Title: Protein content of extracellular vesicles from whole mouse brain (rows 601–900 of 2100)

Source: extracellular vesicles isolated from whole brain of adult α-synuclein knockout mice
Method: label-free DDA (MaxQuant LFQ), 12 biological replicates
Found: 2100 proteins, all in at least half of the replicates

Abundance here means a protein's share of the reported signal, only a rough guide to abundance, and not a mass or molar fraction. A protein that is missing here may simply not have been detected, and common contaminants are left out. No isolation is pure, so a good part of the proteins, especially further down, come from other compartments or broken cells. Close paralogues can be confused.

symbol,amount (%),detected_in,annotated_in
Aldh1a1,0.02,12/12,cytoplasm and cytosol
Myadm,0.02,12/12,membrane
Atp6v1d,0.02,12/12,membrane and cytoplasmic vesicle
Rufy3,0.02,12/12,cytoplasm and endomembrane system
Slc6a7,0.02,12/12,synaptic cell membrane
Adcy9,0.02,12/12,cell membrane
Pdxp,0.019,12/12,cytoplasm and cytosol
Pomgnt2,0.019,12/12,endoplasmic reticulum
Ass1,0.019,12/12,cytoplasm and cytosol
Itfg1,0.019,12/12,secreted and membrane
Cacna2d2,0.019,12/12,membrane
Lingo1,0.019,12/12,cell membrane
Ppa1,0.019,12/12,cytoplasm
Dnm2,0.019,11/12,cytoplasm and cytoskeleton
Sncb,0.019,12/12,cytoplasm
Phyhipl,0.019,12/12,
Gucy1b1,0.019,12/12,cytoplasm
Bpnt1,0.019,12/12,
Ndrg4,0.019,12/12,cytoplasm and cytosol
St13,0.019,12/12,cytoplasm
Ptpra,0.019,12/12,cell membrane and cell junction
Hist1h2bp/H2bc12/H2bc4/…,0.018,12/12,nucleus and chromosome
Anxa2,0.018,12/12,secreted and extracellular space
Tmx1,0.018,12/12,endoplasmic reticulum and mitochondrion
Tm9sf4,0.018,12/12,membrane and Golgi
Plxnb1,0.018,12/12,cell membrane
Efr3b,0.018,12/12,cell membrane and cytoplasm
Ola1,0.018,12/12,cytoplasm and nucleus
Aldh2,0.018,12/12,mitochondrion
Ndufa4,0.018,11/12,mitochondrion
Clstn1,0.018,12/12,postsynaptic cell membrane and endoplasmic reticulum
Diras2,0.018,12/12,cell membrane
Stt3a,0.018,12/12,endoplasmic reticulum
Psma5,0.018,12/12,cytoplasm and nucleus
Ctsb,0.018,12/12,lysosome and melanosome
Tm9sf3,0.018,12/12,membrane
Ap3b2,0.018,12/12,cytoplasmic vesicle and clathrin-coated vesicle membrane
Pcmt1,0.018,12/12,cytoplasm and cytosol
Rap2b,0.018,12/12,recycling endosome membrane
Cops4,0.018,12/12,cytoplasm and nucleus
Lman2l,0.018,12/12,endoplasmic reticulum and Golgi
Nlgn2,0.018,12/12,cell membrane and postsynaptic cell membrane
Aldh7a1,0.018,12/12,cytoplasm and cytosol
Ndrg3,0.018,12/12,
Dctn1,0.017,12/12,cytoplasm and cytoskeleton
Selenbp1/Selenbp2,0.017,12/12,nucleus and cytoplasm
Ank3,0.017,12/12,cytoplasm and cytoskeleton
Dctn2,0.017,12/12,cytoplasm and cytoskeleton
Cndp2,0.017,12/12,cytoplasm
Hacd3,0.017,12/12,endoplasmic reticulum
Rab5a,0.017,12/12,cell membrane and early endosome membrane
Dnajc3,0.017,12/12,endoplasmic reticulum
Pigt,0.017,12/12,endoplasmic reticulum
Plxnb2,0.017,12/12,cell membrane
Suclg1,0.017,12/12,mitochondrion
Dld,0.017,12/12,mitochondrion and nucleus
Atp6v0c,0.017,11/12,cytoplasmic vesicle and clathrin-coated vesicle membrane
Ttc7b,0.017,12/12,cytoplasm and cytosol
Dbi,0.017,12/12,endoplasmic reticulum and Golgi
Rph3a,0.017,12/12,cytoplasmic vesicle and secretory vesicle
Mtpn,0.017,12/12,cytoplasm and nucleus
Cst3,0.017,12/12,secreted
Cox6c,0.017,11/12,mitochondrion
Ttyh1,0.017,12/12,cell membrane
Sparcl1,0.017,12/12,secreted and extracellular space
Kpnb1,0.017,12/12,cytoplasm and nucleus
Pam,0.016,12/12,cytoplasmic vesicle and secretory vesicle membrane
Aplp2,0.016,12/12,
Tufm,0.016,12/12,mitochondrion
Gnal,0.016,12/12,cell membrane
Kif5c,0.016,12/12,cytoplasm and cytoskeleton
Sez6l,0.016,12/12,cell membrane and endoplasmic reticulum
Lxn,0.016,12/12,cytoplasm
Mag,0.016,12/12,cell membrane and membrane raft
Chl1,0.016,12/12,cell membrane and secreted
Ugp2,0.016,12/12,cytoplasm
Vcan,0.016,12/12,secreted and extracellular space
Adam11,0.016,12/12,presynaptic cell membrane and perikaryon
Slc6a9,0.016,12/12,cell membrane
Gsta4,0.016,12/12,cytoplasm
Itm2b,0.016,12/12,Golgi and cell membrane
Cnrip1,0.016,12/12,
Cox5a,0.016,11/12,mitochondrion
Ftl1,0.016,12/12,cytoplasm and cytoplasmic vesicle
Stxbp5,0.016,12/12,cytoplasm and cell membrane
B3gat3,0.016,12/12,Golgi
Wdr7,0.016,12/12,
Mapre2,0.016,12/12,cytoplasm and cytoskeleton
Capn5,0.016,12/12,
Akap5,0.016,12/12,postsynaptic recycling endosome membrane and cell projection
Psma3,0.015,12/12,cytoplasm and nucleus
Ttr,0.015,12/12,secreted
Plppr4,0.015,12/12,postsynaptic density membrane
Prmt1,0.015,12/12,nucleus and nucleoplasm
Ppid,0.015,12/12,cytoplasm and nucleus
Dnajc6,0.015,12/12,cytoplasmic vesicle and clathrin-coated vesicle
Ncln,0.015,12/12,endoplasmic reticulum
Cdh2,0.015,12/12,cell membrane and sarcolemma
Psma4,0.015,12/12,cytoplasm and nucleus
Rnpep,0.015,12/12,secreted
Adh5,0.015,12/12,cytoplasm
Tmem43,0.015,12/12,endoplasmic reticulum and nucleus
Ezr,0.015,12/12,apical cell membrane and cell projection
Gmfb,0.015,12/12,
Nrxn2,0.015,12/12,presynaptic cell membrane
Sh3glb2,0.015,12/12,cytoplasm
Gad1,0.015,12/12,
Idh3g,0.015,12/12,mitochondrion
Mif,0.015,11/12,secreted and cytoplasm
Lgalsl,0.015,12/12,
Lrrc57,0.015,12/12,membrane
Ogdh,0.015,12/12,mitochondrion and nucleus
Sel1l,0.015,12/12,endoplasmic reticulum
Mblac2,0.014,12/12,endoplasmic reticulum and cell membrane
Tagln3,0.014,12/12,
Lancl1,0.014,12/12,cytoplasm and cell membrane
Adcy5,0.014,12/12,cell membrane and cell projection
Hnrnpk,0.014,12/12,cytoplasm and nucleus
Pcsk1n,0.014,12/12,secreted and Golgi
Ykt6,0.014,12/12,cytoplasm and cytosol
Slc25a11,0.014,12/12,mitochondrion
Slc24a2,0.014,12/12,cell membrane
Nars1,0.014,12/12,cytoplasm
Dad1,0.014,11/12,endoplasmic reticulum
Farp1,0.014,12/12,cell membrane and synapse
Stxbp5l,0.014,12/12,cytoplasm and cell membrane
Ncs1,0.014,12/12,Golgi and postsynaptic density
Pgd,0.014,12/12,cytoplasm
Cask,0.014,12/12,nucleus and cytoplasm
Astn1,0.014,12/12,cell membrane and perikaryon
Cat,0.014,12/12,peroxisome
Elapor2,0.014,12/12,cell membrane
Tpt1,0.014,12/12,cytoplasm
Cd82,0.014,12/12,cell membrane and cytoplasmic vesicle
Adpgk,0.014,12/12,secreted
Tpm3,0.014,12/12,cytoplasm and cytoskeleton
Mogs,0.014,12/12,endoplasmic reticulum
Ndufb10,0.014,12/12,mitochondrion
Ctsd,0.014,12/12,lysosome and melanosome
Grhpr,0.014,12/12,
Dars1,0.014,12/12,cytoplasm
Rock2,0.014,12/12,cytoplasm and cell membrane
Serpinb1a,0.014,12/12,secreted and cytoplasm
Trim2,0.014,12/12,cytoplasm
Sfxn1,0.013,12/12,mitochondrion
Rap1gap,0.013,12/12,Golgi
Psmb1,0.013,12/12,cytoplasm and nucleus
Slc16a1,0.013,12/12,cell membrane and basolateral cell membrane
Gpc1,0.013,12/12,cell membrane and endosome
Cul3,0.013,12/12,nucleus and Golgi
Plpp3,0.013,12/12,cell membrane and basolateral cell membrane
Usp9x,0.013,12/12,cytoplasm and cytosol
Cryab,0.013,12/12,cytoplasm and cytosol
Hapln1,0.013,12/12,secreted and extracellular space
Pafah1b2,0.013,12/12,cytoplasm
Pls3,0.013,12/12,cytoplasm
Itm2c,0.013,12/12,lysosome and cell membrane
Hpcal1,0.013,12/12,membrane
Pvalb,0.013,12/12,
Dnajc16,0.013,12/12,endoplasmic reticulum
Uqcrh,0.013,11/12,mitochondrion
Aak1,0.013,12/12,cell membrane and membrane
Nectin1,0.013,12/12,cell membrane and cell junction
Ptges3,0.013,12/12,cytoplasm
Anp32a,0.013,12/12,nucleus and cytoplasm
Tenm4,0.013,12/12,cell membrane and cell projection
Lgi3,0.013,12/12,secreted and cytoplasmic vesicle
Rftn2,0.013,12/12,cell membrane
Enpp6,0.013,12/12,cell membrane
Idh2,0.013,12/12,mitochondrion
Pip4k2b,0.012,12/12,endoplasmic reticulum and cell membrane
Ctnnd2,0.012,12/12,nucleus and cell junction
Gphn,0.012,12/12,postsynaptic cell membrane and cell membrane
Cse1l,0.012,12/12,cytoplasm and nucleus
Cbr2,0.012,12/12,mitochondrion
Ndufb5,0.012,12/12,mitochondrion
H2ax/H2ac4/Hist1h2ap/…,0.012,12/12,nucleus and chromosome
Gad2,0.012,12/12,cytoplasm and cytosol
Cnpy3,0.012,12/12,endoplasmic reticulum
Srr,0.012,12/12,
Gucy1a2,0.012,12/12,
Gpx4,0.012,12/12,mitochondrion and cytoplasm
Extl2,0.012,12/12,endoplasmic reticulum
Mpp3,0.012,12/12,apical cell membrane and cell membrane
Gls,0.012,12/12,mitochondrion and cytoplasm
Mgll,0.012,12/12,cytoplasm and cytosol
Slc7a8,0.012,12/12,cell membrane and basolateral cell membrane
Aldh6a1,0.012,12/12,mitochondrion
Cdk5,0.012,12/12,nucleus and cytoplasm
Atp6v1g2,0.012,12/12,melanosome and cytoplasmic vesicle
Wbp2,0.012,12/12,cytoplasm and nucleus
Tmed2,0.012,12/12,cytoplasmic vesicle membrane and cytoplasmic vesicle
Kctd12,0.012,12/12,presynaptic cell membrane and postsynaptic cell membrane
Erlec1,0.012,12/12,endoplasmic reticulum
Hsd17b10,0.012,12/12,mitochondrion
Nsfl1c,0.012,12/12,nucleus and Golgi
G6pdx,0.012,12/12,cytoplasm and cytosol
Grm7,0.012,12/12,cell membrane
Nucb2,0.012,12/12,cytoplasm and perikaryon
Ca4,0.012,12/12,cell membrane
Capn2,0.011,12/12,cytoplasm and cell membrane
Ssr4,0.011,12/12,endoplasmic reticulum
Phyhip,0.011,12/12,
Prkce,0.011,12/12,cytoplasm and cytoskeleton
Gabrb3,0.011,12/12,postsynaptic cell membrane and cell membrane
Tusc3,0.011,12/12,endoplasmic reticulum
Epdr1,0.011,12/12,lysosome and secreted
Hspe1,0.011,12/12,mitochondrion
Hmgb1,0.011,12/12,nucleus and cytoplasm
Psma1,0.011,12/12,cytoplasm and nucleus
Ndufa13,0.011,12/12,mitochondrion and nucleus
Kras,0.011,12/12,cell membrane and endomembrane system
Rab4b,0.011,11/12,cell membrane and early endosome membrane
Eif5a,0.011,12/12,cytoplasm and nucleus
Atp5me,0.011,12/12,mitochondrion
Samm50,0.011,12/12,mitochondrion and cytoplasm
Cox6b1,0.011,12/12,mitochondrion
Slc7a5,0.011,12/12,apical cell membrane and cell membrane
Psmd2,0.011,12/12,
Spr,0.011,12/12,cytoplasm
Inpp5a,0.011,11/12,cell membrane and cell projection
Grm1,0.011,12/12,cell membrane and postsynaptic cell membrane
Arhgap1,0.011,12/12,cytoplasm
Kiaa0513,0.011,12/12,
Grb2,0.011,12/12,nucleus and cytoplasm
H1-4,0.011,12/12,nucleus and chromosome
Nudt3,0.011,12/12,cytoplasm and nucleus
Elob,0.011,12/12,nucleus
Mapk3,0.011,12/12,cytoplasm and nucleus
Ppm1e,0.011,12/12,nucleus and cytoplasm
Stim1,0.011,12/12,cell membrane and endoplasmic reticulum
Gpaa1,0.011,12/12,endoplasmic reticulum
Psmb6,0.011,11/12,cytoplasm and nucleus
C1qb,0.011,12/12,secreted and cell surface
Abi1,0.011,12/12,cytoplasm and nucleus
Acaa2,0.011,12/12,mitochondrion
Ppp2r5e,0.011,12/12,cytoplasm
Usp14,0.011,12/12,cytoplasm and cell membrane
Pdcd6,0.011,12/12,endoplasmic reticulum and cytoplasmic vesicle
Tpp2,0.011,12/12,cytoplasm and nucleus
Lgi2,0.011,12/12,secreted
Vamp1,0.011,12/12,cytoplasmic vesicle and secretory vesicle
Ptprn,0.011,12/12,membrane and cytoplasmic vesicle
Scg3,0.011,12/12,cytoplasmic vesicle and secretory vesicle
Psmb2,0.011,12/12,cytoplasm and nucleus
Dclk1,0.011,12/12,
Ddx39b,0.011,12/12,nucleus and cytoplasm
Etfb,0.011,12/12,mitochondrion
Slc44a2,0.01,12/12,cell membrane and mitochondrion
Arl8a,0.01,12/12,late endosome membrane and lysosome
Ppp5c,0.01,12/12,nucleus and cytoplasm
Nbea,0.01,12/12,membrane and endomembrane system
Fut8,0.01,12/12,Golgi
Dync1li1,0.01,12/12,cytoplasm and chromosome
Cds2,0.01,11/12,endoplasmic reticulum
Pitpnb,0.01,12/12,Golgi and endoplasmic reticulum
Slc38a3,0.01,12/12,cell membrane and basolateral cell membrane
Txndc12,0.01,12/12,endoplasmic reticulum
Camk1d,0.01,12/12,cytoplasm and nucleus
Olfm1,0.01,12/12,secreted and synapse
Mthfd1,0.01,12/12,cytoplasm
Chid1,0.01,12/12,secreted and lysosome
Stt3b,0.01,12/12,endoplasmic reticulum
Etfa,0.01,12/12,mitochondrion
Kcnma1,0.01,12/12,cell membrane
Itpr1,0.01,11/12,endoplasmic reticulum and cytoplasmic vesicle
Gars1,0.01,12/12,cytoplasm and mitochondrion
Acot13,0.01,12/12,cytoplasm and cytosol
Sv2c,0.01,12/12,cytoplasmic vesicle and secretory vesicle
Emc7,0.01,12/12,endoplasmic reticulum
Scamp5,0.01,12/12,cell membrane and Golgi
Lamp2,0.01,12/12,lysosome and endosome membrane
Ndufs1,0.01,12/12,mitochondrion
Golm2,0.01,11/12,membrane
Jup,0.01,12/12,cell junction and adherens junction
Thop1,0.01,12/12,cytoplasm
Ppp3cb,0.01,12/12,cytoplasm
Psmd3,0.01,12/12,
Spock2,0.01,12/12,secreted and extracellular space
Vps26b,0.01,12/12,cytoplasm and membrane
Necap1,0.01,12/12,cytoplasmic vesicle and clathrin-coated vesicle membrane
Prkar1a,0.01,12/12,cell membrane
Agpat3,0.01,12/12,endoplasmic reticulum and nucleus
Rab6b,0.01,10/12,Golgi and endoplasmic reticulum
Manf,0.01,12/12,secreted and endoplasmic reticulum
Glod4,0.0099,12/12,mitochondrion
Rab18,0.0099,12/12,endoplasmic reticulum and Golgi
Pgp,0.0099,12/12,
Ppme1,0.0099,12/12,
Slc9a6,0.0099,12/12,endosome membrane and recycling endosome membrane
Rnh1,0.0099,12/12,cytoplasm and nucleus
Tppp3,0.0098,12/12,cytoplasm and cytoskeleton
Neo1,0.0098,12/12,cell membrane
Coro1c,0.0098,12/12,cell membrane and cell projection
Myo1d,0.0098,12/12,cytoplasm and perikaryon
Aldh9a1,0.0098,12/12,cytoplasm and cytosol
Ergic3,0.0097,12/12,endoplasmic reticulum and Golgi
Hycc2,0.0096,12/12,cytoplasm and cytosol
Cfl2,0.0096,12/12,nucleus and cytoplasm
Rab21,0.0096,12/12,endoplasmic reticulum and Golgi